UBE2M, Ubiquitin conjugating enzyme E2 M, Sus scrofa

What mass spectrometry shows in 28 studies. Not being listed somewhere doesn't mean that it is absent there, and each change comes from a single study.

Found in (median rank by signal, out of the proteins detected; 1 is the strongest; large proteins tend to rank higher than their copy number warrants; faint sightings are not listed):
pancreatic ductal organoids — no. 880 of 8300 (1 study)
pituitary gland — no. 870 of 6400 (1 study)
pancreas — no. 960 of 6500 (2 studies, 960 to 970)
skeletal muscle — no. 720 of 3000 (1 study)
stomach fundus — no. 640 of 2400 (1 study)
longissimus dorsi muscle — no. 970 of 5100 (1 study)
liver — no. 1100 of 5600 (1 study)
lung — no. 790 of 2800 (2 studies, 390 to 1200)
heart left ventricle — no. 750 of 2400 (2 studies, 710 to 790)
caudate nucleus — no. 1200 of 5100 (1 study)
jejunum — no. 980 of 3500 (1 study)
duodenum — no. 1100 of 3500 (1 study)
stomach pylorus — no. 1000 of 3000 (1 study)
sperm — no. 750 of 1500 (2 studies, 560 to 950)
heart — no. 940 of 2400 (1 study)
jejunum (Sus scrofa domesticus with Porcine epidemic diarrhea virus) — no. 720 of 1300 (1 study)
heart — no. 760 of 1400 (1 study)
fermented sausage (Sus scrofa with Lactococcus lactis) — no. 910 of 1900 (1 study)
cerebral cortex — no. 1400 of 4600 (1 study)
lung — no. 1400 of 4200 (2 studies, 1300 to 1500)
jejunum — no. 770 of 1300 (1 study)
artery — no. 990 of 2100 (1 study)
endometrium — no. 1600 of 5100 (1 study)
IPEC-J2 cells (Sus scrofa with Salmonella enterica) — no. 1100 of 2100 (1 study)
sperm — no. 1100 of 1700 (1 study)
vocal fold — no. 1100 of 1600 (1 study)
proximal colon — no. 1700 of 3500 (1 study)
airway leukocytes — no. 1500 of 2400 (1 study)
lung lower lobe — no. 1800 of 3200 (1 study)
lung upper lobe — no. 1800 of 2900 (1 study)
anterior pituitary cells — no. 2700 of 6400 (1 study)

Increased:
longissimus dorsi muscle of small-body Lijiang pigs; 6 months vs 0 months old, small-body Lijiang pigs: 1.5-fold (n=3)